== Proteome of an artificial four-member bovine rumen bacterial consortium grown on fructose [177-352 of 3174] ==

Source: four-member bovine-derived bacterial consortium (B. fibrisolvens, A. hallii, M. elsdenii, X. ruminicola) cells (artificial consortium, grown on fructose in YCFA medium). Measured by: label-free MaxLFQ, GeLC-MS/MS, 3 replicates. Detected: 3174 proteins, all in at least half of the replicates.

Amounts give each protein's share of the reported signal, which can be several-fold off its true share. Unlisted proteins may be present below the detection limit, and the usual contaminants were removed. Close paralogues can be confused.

endo-1,4-beta-xylanase (SHI42405.1) from Butyrivibrio fibrisolvens: 0.098%; DNA-directed RNA polymerase subunit beta (SHI26952.1) from Butyrivibrio fibrisolvens: 0.098%; FAD-binding oxidoreductase (AVO74884.1) from Megasphaera elsdenii: 0.097%; aspartate-semialdehyde dehydrogenase (SHH02238.1) from Butyrivibrio fibrisolvens: 0.097%; hypothetical protein SAMN02745229_01087 (SHH88963.1) from Butyrivibrio fibrisolvens: 0.097%; cell division protein FtsZ (AVO74792.1) from Megasphaera elsdenii: 0.096%; 2,3-bisphosphoglycerate-independent phosphoglycerate mutase (AVO74509.1) from Megasphaera elsdenii: 0.096%; large subunit ribosomal protein L19 (SHH48242.1) from Butyrivibrio fibrisolvens: 0.096%; NusA antitermination factor (SHI58847.1) from Butyrivibrio fibrisolvens: 0.095%; glucosamine-6-phosphate deaminase (WP_013065079.1): 0.095%; transcription antitermination protein nusG (SHI26914.1) from Butyrivibrio fibrisolvens: 0.093%; FprA family A-type flavoprotein (AVO73846.1) from Megasphaera elsdenii: 0.093%; methionine adenosyltransferase (SHI36203.1) from Butyrivibrio fibrisolvens: 0.092%; Membrane protease subunit, stomatin/prohibitin family, contains C-terminal Zn-ribbon domain (SHH41724.1) from Butyrivibrio fibrisolvens: 0.092%; Threonine dehydrogenase (SHI10847.1) from Butyrivibrio fibrisolvens: 0.092%; translation elongation factor Ts (AVO75283.1) from Megasphaera elsdenii: 0.092%; hypothetical protein C6362_03915 (AVO74149.1) from Megasphaera elsdenii: 0.091%; electron transfer flavoprotein beta subunit/FixA family protein (AVO75102.1) from Megasphaera elsdenii: 0.091%; large subunit ribosomal protein L11 (SHI26920.1) from Butyrivibrio fibrisolvens: 0.091%; putative aldouronate transport system substrate-binding protein (SHI70787.1) from Butyrivibrio fibrisolvens: 0.091%; uridylate kinase (SHI58284.1) from Butyrivibrio fibrisolvens: 0.091%; 2-dehydro-3-deoxyphosphogluconate aldolase / (4S)-4-hydroxy-2-oxoglutarate aldolase (SHI25606.1) from Butyrivibrio fibrisolvens: 0.091%; phosphoglycerate kinase (WP_013065257.1): 0.09%; trigger factor (WP_013063010.1): 0.09%; pyruvate:ferredoxin (flavodoxin) oxidoreductase (AVO75048.1) from Megasphaera elsdenii: 0.09%; histidine triad nucleotide-binding protein (AVO73514.1) from Megasphaera elsdenii: 0.09%.
6-phosphofructokinase 1 (SHI12658.1) from Butyrivibrio fibrisolvens: 0.089%; glycyl-tRNA synthetase (SHI24110.1) from Butyrivibrio fibrisolvens: 0.089%; hypothetical protein C6362_03280 (AVO74047.1) from Megasphaera elsdenii: 0.089%; polyribonucleotide nucleotidyltransferase (SHI59313.1) from Butyrivibrio fibrisolvens: 0.089%; Adenylosuccinate synthetase (SHI11490.1) from Butyrivibrio fibrisolvens: 0.089%; phosphoglucomutase (SHJ05842.1) from Butyrivibrio fibrisolvens: 0.088%; phosphoglycerate mutase (SHH12914.1) from Butyrivibrio fibrisolvens: 0.088%; elongation factor Tu (AVO74387.1) from Megasphaera elsdenii: 0.088%; branched-chain amino acid aminotransferase (AVO74248.1) from Megasphaera elsdenii: 0.087%; transcription elongation factor GreA (AVO73822.1) from Megasphaera elsdenii: 0.087%; DNA-binding protein HU-beta (SHI29334.1) from Butyrivibrio fibrisolvens: 0.086%; beta-fructofuranosidase (SHH85143.1) from Butyrivibrio fibrisolvens: 0.086%; DNA-directed RNA polymerase subunit beta' (SHI26957.1) from Butyrivibrio fibrisolvens: 0.085%; lactoylglutathione lyase (AVO74899.1) from Megasphaera elsdenii: 0.085%; GTP-binding protein (SHI23329.1) from Butyrivibrio fibrisolvens: 0.084%; transcription elongation factor GreA (SHI28932.1) from Butyrivibrio fibrisolvens: 0.084%; cysteine synthase A (SHI46071.1) from Butyrivibrio fibrisolvens: 0.084%; hypothetical protein SAMN02745229_00059 (SHH03825.1) from Butyrivibrio fibrisolvens: 0.083%; large subunit ribosomal protein L15 (SHI27106.1) from Butyrivibrio fibrisolvens: 0.083%; DNA-binding protein HU-beta (SHI12787.1) from Butyrivibrio fibrisolvens: 0.083%; 3-deoxy-D-arabinoheptulosonate-7-phosphate synthase (SHH82532.1) from Butyrivibrio fibrisolvens: 0.083%; hypothetical protein C6362_05210 (AVO74380.1) from Megasphaera elsdenii: 0.082%; rubrerythrin family protein (WP_013063889.1): 0.081%; IMP cyclohydrolase (WP_013065513.1): 0.081%; rod shape-determining protein MreB (SHH88801.1) from Butyrivibrio fibrisolvens: 0.081%; 3-oxoacyl-[acyl-carrier-protein] reductase (SHI49305.1) from Butyrivibrio fibrisolvens: 0.08%.
basic membrane protein A (SHH45839.1) from Butyrivibrio fibrisolvens: 0.08%; alpha-glucosidase (SHI29565.1) from Butyrivibrio fibrisolvens: 0.08%; 30S ribosomal protein S16 (WP_013063861.1): 0.079%; ferredoxin--NADP+ reductase (SHH03667.1) from Butyrivibrio fibrisolvens: 0.079%; chaperonin GroES (SHI15958.1) from Butyrivibrio fibrisolvens: 0.078%; trigger factor (AVO74805.1) from Megasphaera elsdenii: 0.078%; 6,7-dimethyl-8-ribityllumazine synthase (AVO75334.1) from Megasphaera elsdenii: 0.078%; uracil phosphoribosyltransferase (SHI04531.1) from Butyrivibrio fibrisolvens: 0.078%; large subunit ribosomal protein L24 (SHI27058.1) from Butyrivibrio fibrisolvens: 0.077%; adenine phosphoribosyltransferase (SHI15931.1) from Butyrivibrio fibrisolvens: 0.077%; IMP dehydrogenase (SHI92496.1) from Butyrivibrio fibrisolvens: 0.076%; NADP-specific glutamate dehydrogenase (WP_013063372.1): 0.076%; F0F1 ATP synthase subunit alpha (AVO75193.1) from Megasphaera elsdenii: 0.076%; Alcohol dehydrogenase, class IV (SHH69207.1) from Butyrivibrio fibrisolvens: 0.075%; arabinoxylan arabinofuranohydrolase (SHI13905.1) from Butyrivibrio fibrisolvens: 0.075%; YggS family pyridoxal phosphate-dependent enzyme (AVO73877.1) from Megasphaera elsdenii: 0.075%; dihydroxyacetone kinase subunit L (AVO74538.1) from Megasphaera elsdenii: 0.074%; acyl carrier protein (AVO73763.1) from Megasphaera elsdenii: 0.074%; cysteine synthase A (AVO74298.1) from Megasphaera elsdenii: 0.073%; multiple sugar transport system substrate-binding protein (SHH69564.1) from Butyrivibrio fibrisolvens: 0.072%; UDP-glucuronate decarboxylase (SHI04001.1) from Butyrivibrio fibrisolvens: 0.072%; AVO74587.1 from Megasphaera elsdenii: 0.072%; lactaldehyde reductase (SHH46515.1) from Butyrivibrio fibrisolvens: 0.071%; DNA-binding regulatory protein, YebC/PmpR family (SHI24166.1) from Butyrivibrio fibrisolvens: 0.071%; S-layer homology domain-containing protein (AVO74837.1) from Megasphaera elsdenii: 0.071%; succinate dehydrogenase/fumarate reductase iron-sulfur subunit (WP_013064326.1) from Prevotella ruminicola: 0.069%.
phosphate acetyltransferase (SHH47466.1) from Butyrivibrio fibrisolvens: 0.069%; enolase (SHI21763.1) from Butyrivibrio fibrisolvens: 0.069%; type I 3-dehydroquinate dehydratase (AVO75486.1) from Megasphaera elsdenii: 0.069%; Aspartyl aminopeptidase (SHI24493.1) from Butyrivibrio fibrisolvens: 0.068%; [acyl-carrier-protein] S-malonyltransferase (AVO73765.1) from Megasphaera elsdenii: 0.068%; phosphate acetyltransferase (AVO74322.1) from Megasphaera elsdenii: 0.067%; large subunit ribosomal protein L2 (SHI27016.1) from Butyrivibrio fibrisolvens: 0.067%; carbamate kinase (SHI35976.1) from Butyrivibrio fibrisolvens: 0.067%; cell division protein FtsZ (SHH54030.1) from Butyrivibrio fibrisolvens: 0.067%; DNA-binding response regulator, OmpR family, contains REC and winged-helix (wHTH) domain (SHI26124.1) from Butyrivibrio fibrisolvens: 0.067%; phosphate acetyltransferase (WP_013063602.1) from Prevotella ruminicola: 0.067%; UDP-glucose 4-epimerase GalE (AVO73883.1) from Megasphaera elsdenii: 0.066%; IMP dehydrogenase (AVO73717.1) from Megasphaera elsdenii: 0.066%; hypothetical protein C6362_09745 (AVO75199.1) from Megasphaera elsdenii: 0.066%; large subunit ribosomal protein L29 (SHI27042.1) from Butyrivibrio fibrisolvens: 0.066%; DNA-binding protein (WP_013064352.1) from Prevotella ruminicola: 0.066%; hypothetical protein (WP_013065111.1) from Prevotella ruminicola: 0.066%; Adenylate kinase (SHI27119.1) from Butyrivibrio fibrisolvens: 0.066%; cell division protease FtsH (SHH87993.1) from Butyrivibrio fibrisolvens: 0.065%; diaminopimelate dehydrogenase (SHI27642.1) from Butyrivibrio fibrisolvens: 0.065%; putative multiple sugar transport system ATP-binding protein (SHH69128.1) from Butyrivibrio fibrisolvens: 0.065%; ketol-acid reductoisomerase (SHI22822.1) from Butyrivibrio fibrisolvens: 0.064%; glutamate synthase (NADPH/NADH) small chain (SHH03631.1) from Butyrivibrio fibrisolvens: 0.064%; PTS HPr component phosphorylation site (SHI20685.1) from Butyrivibrio fibrisolvens: 0.064%; 50S ribosomal protein L9 (WP_013064329.1): 0.064%; hypothetical protein (WP_074683752.1): 0.063%.
30S ribosomal protein S10 (AVO74421.1) from Megasphaera elsdenii: 0.063%; L-serine dehydratase (SHH58004.1) from Butyrivibrio fibrisolvens: 0.062%; glucose-1-phosphate adenylyltransferase (SHH03981.1) from Butyrivibrio fibrisolvens: 0.062%; 30S ribosomal protein S17 (AVO74431.1) from Megasphaera elsdenii: 0.062%; OmpH family outer membrane protein (WP_013065299.1): 0.061%; F0F1 ATP synthase subunit beta (AVO75195.1) from Megasphaera elsdenii: 0.061%; Fe-S cluster assembly ATPase SufC (AVO74959.1) from Megasphaera elsdenii: 0.061%; ferredoxin family protein (AVO74306.1) from Megasphaera elsdenii: 0.061%; 30S ribosomal protein S2 (AVO75282.1) from Megasphaera elsdenii: 0.061%; xylulokinase (SHI28613.1) from Butyrivibrio fibrisolvens: 0.061%; peptidylprolyl isomerase (AVO74291.1) from Megasphaera elsdenii: 0.061%; translation initiation factor IF-3 (SHI11530.1) from Butyrivibrio fibrisolvens: 0.06%; 50S ribosomal protein L1 (WP_013065728.1): 0.06%; transcription termination/antitermination protein NusG (AVO74078.1) from Megasphaera elsdenii: 0.06%; hypothetical protein C6362_08905 (AVO75038.1) from Megasphaera elsdenii: 0.059%; 6-phosphogluconolactonase (SHH03206.1) from Butyrivibrio fibrisolvens: 0.059%; NADH peroxidase (AVO73805.1) from Megasphaera elsdenii: 0.059%; sucrose phosphorylase (SHI17678.1) from Butyrivibrio fibrisolvens: 0.059%; large subunit ribosomal protein L17 (SHI27161.1) from Butyrivibrio fibrisolvens: 0.059%; peptide deformylase (AVO75324.1) from Megasphaera elsdenii: 0.059%; 3-phosphoglycerate dehydrogenase (WP_013065456.1): 0.059%; NADP-specific glutamate dehydrogenase (WP_013064508.1) from Prevotella ruminicola: 0.059%; gluconate 5-dehydrogenase (SHH66539.1) from Butyrivibrio fibrisolvens: 0.059%; OmpA family protein (WP_013064454.1) from Prevotella ruminicola: 0.058%; thiamine phosphate synthase (AVO74004.1) from Megasphaera elsdenii: 0.058%; DNA-binding protein (AVO74558.1) from Megasphaera elsdenii: 0.058%.
IMP cyclohydrolase (AVO75437.1) from Megasphaera elsdenii: 0.058%; Sugar (pentulose or hexulose) kinase (SHH70477.1) from Butyrivibrio fibrisolvens: 0.058%; glycerophosphodiester phosphodiesterase (AVO74941.1) from Megasphaera elsdenii: 0.057%; TerD family protein (WP_013064878.1) from Prevotella ruminicola: 0.057%; TIGR00255 family protein (SHH94261.1) from Butyrivibrio fibrisolvens: 0.057%; large subunit ribosomal protein L3 (SHI27000.1) from Butyrivibrio fibrisolvens: 0.057%; DUF3298 domain-containing protein (AVO74953.1) from Megasphaera elsdenii: 0.057%; orotate phosphoribosyltransferase (AVO74485.1) from Megasphaera elsdenii: 0.056%; glucose-1-phosphate adenylyltransferase (SHI04344.1) from Butyrivibrio fibrisolvens: 0.056%; hypothetical protein C6362_04445 (AVO74251.1) from Megasphaera elsdenii: 0.056%; thioredoxin (AVO74340.1) from Megasphaera elsdenii: 0.056%; PmbA protein (SHH87656.1) from Butyrivibrio fibrisolvens: 0.056%; branched-chain amino acid aminotransferase (SHI22864.1) from Butyrivibrio fibrisolvens: 0.055%; carbohydrate kinase (WP_013063397.1) from Prevotella ruminicola: 0.055%; multiple sugar transport system substrate-binding protein (SHI18563.1) from Butyrivibrio fibrisolvens: 0.055%; aldose 1-epimerase (SHI20832.1) from Butyrivibrio fibrisolvens: 0.055%; threonyl-tRNA synthetase (SHI40166.1) from Butyrivibrio fibrisolvens: 0.055%; 30S ribosomal protein S9 (AVO74917.1) from Megasphaera elsdenii: 0.055%; hypothetical protein SAMN02745229_02239 (SHI23093.1) from Butyrivibrio fibrisolvens: 0.054%; cysteine desulfurase NifS (WP_096241217.1) from Anaerobutyricum hallii: 0.054%; UDP-N-acetylglucosamine/UDP-N-acetylgalactosaminediphosphorylase (SHI53803.1) from Butyrivibrio fibrisolvens: 0.054%; acyl carrier protein (WP_013065488.1): 0.053%; nitroreductase family protein (AVO73710.1) from Megasphaera elsdenii: 0.053%; TIGR00266 family protein (SHJ07141.1) from Butyrivibrio fibrisolvens: 0.053%; tetratricopeptide repeat protein (WP_013063888.1) from Prevotella ruminicola: 0.053%; 50S ribosomal protein L9 (AVO74384.1) from Megasphaera elsdenii: 0.053%.
DUF4980 domain-containing protein (WP_013064754.1) from Prevotella ruminicola: 0.053%; GDPmannose 4,6-dehydratase (SHI20371.1) from Butyrivibrio fibrisolvens: 0.053%; molecular chaperone Hsp90 (AVO74222.1) from Megasphaera elsdenii: 0.053%; iron-containing alcohol dehydrogenase family protein (WP_014015631.1) from Megasphaera elsdenii: 0.053%; flavodoxin (AVO73735.1) from Megasphaera elsdenii: 0.052%; orotidine-5'-phosphate decarboxylase (SHI46329.1) from Butyrivibrio fibrisolvens: 0.052%; 30S ribosomal protein S13 (AVO74448.1) from Megasphaera elsdenii: 0.052%; purine-nucleoside phosphorylase (SHJ03122.1) from Butyrivibrio fibrisolvens: 0.051%; 50S ribosomal protein L18 (AVO74438.1) from Megasphaera elsdenii: 0.051%; Uncharacterized protein, pyridoxamine 5'-phosphate oxidase (PNPOx-like) family (SHI18534.1) from Butyrivibrio fibrisolvens: 0.051%; methylmalonyl-CoA epimerase (WP_013064811.1): 0.051%; ABC transporter (SHI70019.1) from Butyrivibrio fibrisolvens: 0.051%; nucleotidyltransferase (WP_013065641.1): 0.05%; manganese-dependent inorganic pyrophosphatase (AVO75202.1) from Megasphaera elsdenii: 0.05%; LL-diaminopimelate aminotransferase apoenzyme (SHI13865.1) from Butyrivibrio fibrisolvens: 0.05%; beta-glucosidase (SHI76280.1) from Butyrivibrio fibrisolvens: 0.05%; bifunctional hydroxymethylpyrimidine kinase/phosphomethylpyrimidine kinase (AVO74379.1) from Megasphaera elsdenii: 0.05%; galactokinase (WP_013064299.1): 0.05%; D-3-phosphoglycerate dehydrogenase (SHH42247.1) from Butyrivibrio fibrisolvens: 0.05%; thioredoxin (SHH01852.1) from Butyrivibrio fibrisolvens: 0.05%.